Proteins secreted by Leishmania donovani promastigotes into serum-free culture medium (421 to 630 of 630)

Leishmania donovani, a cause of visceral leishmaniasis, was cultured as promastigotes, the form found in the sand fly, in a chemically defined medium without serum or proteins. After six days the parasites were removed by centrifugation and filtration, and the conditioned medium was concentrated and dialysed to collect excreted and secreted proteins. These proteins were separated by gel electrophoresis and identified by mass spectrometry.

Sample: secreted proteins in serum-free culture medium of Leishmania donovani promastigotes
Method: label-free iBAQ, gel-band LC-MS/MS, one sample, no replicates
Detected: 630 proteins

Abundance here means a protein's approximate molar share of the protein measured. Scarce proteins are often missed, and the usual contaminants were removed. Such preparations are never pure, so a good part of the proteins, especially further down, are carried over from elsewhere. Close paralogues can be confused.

id,protein,share (ppm)
E9AU61,"Chaperone protein DNAj, putative",110
Q9NHE1,Casein kinase 1 isoform 2,110
E9BBF1,C3H1-type domain-containing protein,110
E9BD51,Cystathionine beta-synthase,110
A4I8C5,Uncharacterized protein,110
A4HI30,Putative 4-methyl-5(Beta-hydroxyethyl)-thiazole monophosphate synthesis protein,110
E9ADT0,"U-box domain protein, putative",110
A4IB25,Histone H4,100
E9AZ36,ATP-dependent RNA helicase,100
Q4QAT9,Ubiquitin carboxyl-terminal hydrolase,100
E9AJB9,"Poly(A) export protein, putative",100
A4HS12,Uncharacterized protein,100
Q4Q993,Uncharacterized protein,100
Q9BHF8,C2 domain protein,100
Q4QFF2,"Putative ribonucleoprotein p18, mitochondrial",100
A4ID98,"ATP synthase, putative",99
LINJ.12.0663,Putative surface antigen protein 2,98
LMJF_13_1100,Putative leucyl-tRNA synthetase,97
Q4QIY1,Putative cell cycle associated protein MOB1,95
E9BTI1,Memo-like family protein,94
E9BI42,Aminopeptidase-like protein,94
A4HWM6,"Nucleolar RNA binding protein, putative",93
A4HFL6,Putative isovaleryl-coA dehydrogenase,93
A4HT18,Coproporphyrinogen III oxidase,92
A4I4S5,Rab GDP dissociation inhibitor,92
Q4QIC8,Uncharacterized protein,92
E9B9M3,"Vesicle-associated membrane protein, putative",92
A4HUL2,Nucleoside phosphorylase-like protein,91
A4I633,Uncharacterized protein,91
E9BN91,"Phosphoglycan beta 1,3 galactosyltransferase 5",89
A4I7T7,"Proteasome regulatory non-ATP-ase subunit, putative",86
A4I565,Putative phosphatase 2C,85
A4HUP4,DUF1861 family protein,84
A4I253,Heat shock protein 70-related protein,84
Q5MY89,Putative replication protein A subunit 1,84
E9B7W6,"Elongation initiation factor 2 alpha subunit, putative",84
A4HYD4,Uncharacterized protein,82
E9BR66,Regulatory subunit of protein kinase a-like protein,82
LMJF_23_1480,Putative alanine racemase,81
RPL11,Large ribosomal subunit protein uL5,80
H9ABU0,Uracil phosphoribosyltransferase,78
Q4QHJ7,Putative nucleolar protein,78
Q9BHZ6,Elongation factor-1 gamma,77
A4HX46,Uncharacterized protein,77
E9B3B0,Putative chaperonin alpha subunit,76
Q4Q813,Putative eukaryotic translation initiation factor,73
E9ACQ0,Surface antigen-like protein,72
LMXM_23_0840,Transmembrane protein,72
Q9GPZ4,Glycylpeptide N-tetradecanoyltransferase,72
A4IBM7,Uncharacterized protein,71
FTHS,Formate--tetrahydrofolate ligase,70
Q4Q1J6,Putative developmentally regulated GTP-binding protein 1,70
E9BDK9,Uncharacterized protein,69
Q4Q6W5,Putative glutamyl-tRNA synthetase,69
A4H3J2,Putative delta-1-pyrroline-5-carboxylate dehydrogenase,69
A4IBV3,Polyadenylate-binding protein,68
Q4QEP9,Putative delta-coat protein,67
LMJF_36_2420,"Serine peptidase, Clan SC, Family S9B",67
E9AES2,Putative aldose 1-epimerase,66
Q4Q867,Uncharacterized protein,65
E9BM03,"RNA-binding protein, putative",65
A4HVW6,Uncharacterized protein,65
INO1,Inositol-3-phosphate synthase,65
Q4Q3V7,Putative udp-glc 4-epimerase,65
E9BJ32,Mitochondrial RNA binding protein 1,65
S6CXR4,RAC/AKT-like,64
Q27679,Adenine phosphoribosyltransferase,64
E9BJ08,"2-oxoglutarate dehydrogenase subunit, putative",64
A4HEB6,Putative succinyl-CoA synthetase alpha subunit,64
E9BJP1,"Hydrolase, alpha/beta fold family, putative",63
A4H6S6,Plus3 domain-containing protein,60
E9AMQ7,Phosphoglycerate mutase family protein,57
Q4Q3H3,Putative eukaryotic translation initiation factor 5,56
E9BAV2,"Protein transport protein Sec31, putative",55
Q4Q8K1,Serine/threonine-protein phosphatase,55
E9B234,Putative p-nitrophenylphosphatase,54
E9BDH4,"Otubain, putative",53
E9AYZ5,Putative isovaleryl-coA dehydrogenase,53
A7YBW7,Protein disulfide-isomerase,53
A4HCQ7,Aldose 1-epimerase-like protein,53
E9AK98,Putative RNA-binding protein,53
A4IDH5,"Chaperonin HSP60, mitochondrial",53
E9BG81,Uncharacterized protein,53
A4I2W4,Uncharacterized protein,52
Q4QFY8,Chaperonin TCP20,52
LMXM_26_1950,Putative mitotubule-associated protein Gb4,51
LinJ36.0740,Methylthioribose-1-phosphate isomerase,49
Q1A5Y1,Tubulin beta chain,49
Q4Q3F9,Putative importin beta-1 subunit,49
A4I2V4,"Eukaryotic translation initiation factor eIF-4E, putative",46
Q4Q2H7,Putative vacuolar ATP synthase catalytic subunit A,46
E9B690,"Vesicle-associated membrane protein, putative",45
E9AT12,Glyceraldehyde-3-phosphate dehydrogenase,44
E9B201,Succinyl-diaminopimelate desuccinylase-like protein,44
Q4Q6V8,MORN repeat-containing protein 1,44
Q4QHL3,Putative ribosomal protein l35a,43
Q6WRI4,Aromatic amino acid hydroxylase-like,43
E9BTM9,Clathrin heavy chain,43
Q9N856,Surface antigen-like protein,42
E9BET8,Coatomer subunit beta,42
Q4Q1X9,Uncharacterized protein,40
E9ARQ2,RING-type domain-containing protein,40
A4I7Y8,"Coatomer epsilon subunit, putative",40
A4HE56,"Aldehyde dehydrogenase, mitochondrial",40
Q4Q481,Putative guanylate kinase,38
A4HSQ0,"ATP-binding cassette protein subfamily G, member 1",38
Q4QDK6,Putative mitogen-activated protein kinase,38
Q4QGS2,Putative proteasome regulatory ATPase subunittcc1l8.3,38
A4IAJ9,Uncharacterized protein,37
E9BG91,"Ubiquitin-activating enzyme e1, putative",37
E9BK68,Carbonic anhydrase-like protein,36
A4HW91,Uncharacterized protein,36
LmjF.01.0770,Probable eukaryotic initiation factor 4A,35
A4I8X9,Uncharacterized protein,35
LMXM_24_0140,Ankyrin/TPR repeat protein,33
A4I9G2,"Beta prime cop protein, putative",33
Q4QA28,Putative epsin,33
A4HUH5,Flagellar glycoprotein-like protein,32
E9AM64,Uncharacterized protein,31
Q4Q2B0,Coatomer subunit alpha,29
Q4QHG6,Mitogen-activated protein kinase,29
A4IDL6,"Dipeptidyl-peptidase 8-like serine peptidase, putative",29
A4I6N8,Putative N-acyl-L-amino acid amidohydrolase,29
E9ADL4,"Proteasome regulatory non-ATPase subunit, putative",27
A4HYS3,"Vesicle-fusing ATPase, putative",27
A4HRL9,"Phosphoglycan beta 1,3 galactosyltransferase",25
A4HKH0,Superoxide dismutase,25
Q4Q893,Putative proteasome regulatory non-ATP-ase subunit 2,25
Q4QAQ6,Malic enzyme,24
Q4Q800,Coatomer subunit gamma,24
Q4QFI9,C2 domain-containing protein,23
LMXM_03_0230,Putative long chain fatty Acyl CoA synthetase,22
E9AW29,Putative argininosuccinate synthase,22
Q4QA41,Scd6-like Sm domain containing protein,21
A4HAG4,"Contig, possible fusion of chromosomes 20 and 34",21
A4IBK1,Putative ATP-dependent RNA helicase,21
Q4Q4W8,Serine/threonine-protein phosphatase,20
Q4Q2Y8,Ubiquitin-like protein,20
KIN,Kinesin-like protein K39,19
E9B8N7,"5-3 exonuclease, putative",19
A4I0D6,Uncharacterized protein,18
E9ACB2,Putative proteasome regulatory non-ATPase subunit 6,18
Q4QE93,"Mak10 subunit, NatC N(Alpha)-terminal acetyltransferase",17
Q4QHA3,LsmAD domain-containing protein,16
E9AGG9,Promastigote surface antigen-2,16
E9BMX8,Succinyl-diaminopimelate desuccinylase-like protein,16
E9BL28,"GTP-binding protein, putative",15
Q4QE62,Putative translation initiation factor,15
PTR1,Pteridine reductase 1,15
A4I6A1,Uncharacterized protein,15
A4H9H6,Phosphatase 2A Regulatory Subunit A helical domain-containing protein,15
Q4QF95,"Putative ATP-binding cassette protein subfamily G,member 4",14
A4I6P8,"Vacuolar-type proton translocating pyrophosphatase 1, putative",14
A4IDH4,Chaperonin 60.2,14
E9BU72,"2-oxoglutarate dehydrogenase E1 component, putative",14
E9ASQ6,"Transitional endoplasmic reticulum ATPase, putative",14
Q4QIW9,Putative deoxyribose-phosphate aldolase,14
Q4Q0F0,CCR4-NOT transcription complex subunit 10,13
LMJF_11_1160,Sec16 Sec23-binding domain-containing protein,13
A4I5F6,"Pyridoxal kinase, putative",13
E9BSZ7,Hsp70 family protein,13
A4I2S6,"T-complex protein 1, beta subunit, putative",12
E9BE28,"Intraflagellar transport protein component, putative",12
E9BAB2,Uncharacterized protein,12
E9AEW4,Putative threonyl-tRNA synthetase,11
E9BSA8,Uncharacterized protein,11
E9B8S4,Damage-control phosphatase ARMT1-like metal-binding domain-containing protein,10
A4I765,Calreticulin,10
LMJF_22_1540,Alanine--tRNA ligase,10
A4I845,Uncharacterized protein,8.9
A4I7R1,Uncharacterized protein,8.7
LMXM_04_0190,Surface antigen-like protein,8.7
E9ACE5,"ATP-dependent Clp protease subunit, heat shock protein 78 (HSP78), putative",8.6
E9AC99,Uncharacterized protein,8.5
Q9U0T9,Putative calpain-like cysteine peptidase,8
E9BL20,"UDP-glucose:Glycoprotein Glucosyltransferase, putative",7.5
A4HIS7,Putative CAS/CSE/importin domain protein,7.2
E9BGD4,BAR domain family protein,6.9
Q4QEL9,Putative kinesin,6.6
E9AD59,Carbohydrate-binding/sugar hydrolysis domain-containing protein,6
A4I4I1,Uncharacterized protein,5.5
A4H3W5,Adenylosuccinate lyase,5.4
LMJF_04_0190,Surface antigen-like protein,5.3
A4IE18,Uncharacterized protein,5.1
A4IAH7,"Ubiquitin hydrolase, putative",4.8
E9BIK6,"Mitotubule-associated protein Gb4, putative",4.8
E9BIK2,Uncharacterized protein,4.1
A4HMX3,Putative ubiquitin-activating enzyme e1,3.2
A4I4Y9,Putative inosine-adenosine-guanosine-nucleoside hydrolase,3.2
A4HBS9,Temperature dependent protein affecting M2 dsRNA replication,3.2
E9AD26,Putative calpain-like cysteine peptidase,3.2
E9BTJ8,"N-acetyltransferase subunit Nat1, putative",2.5
A4HCJ3,Alanine--tRNA ligase,2.5
E9B532,Tr-type G domain-containing protein,2.4
E9BAA0,Uncharacterized protein,2.4
E9BDS9,UDP-glucose pyrophosphorylase,2.4
Q4Q6X7,Putative valyl-tRNA synthetase,2.3
E9AQ26,Uncharacterized protein,2.2
Q4QDK4,Membrane-associated protein,2.2
A4H4M8,Damage-control phosphatase ARMT1-like metal-binding domain-containing protein,1.8
Q4Q9I8,Putative glycine dehydrogenase,1.6
Q4QIT4,Pitrilysin-like metalloprotease,1.6
LMJF_07_0820,Uncharacterized protein,1.6
Q4QCD3,CCR4-NOT transcription complex subunit 1,1.5
Q4Q9Z6,Putative dynein heavy chain,1.3
A4I0I9,Putative dynein heavy chain,1.3
LMXM_14_1370,Putative tyrosyl-tRNA synthetase,1.2
E9B297,Putative acetyl-CoA carboxylase,1.2
Q4Q6V0,Putative CAS/CSE/importin domain protein,1
A4I2N6,Putative calpain-like cysteine peptidase,0.29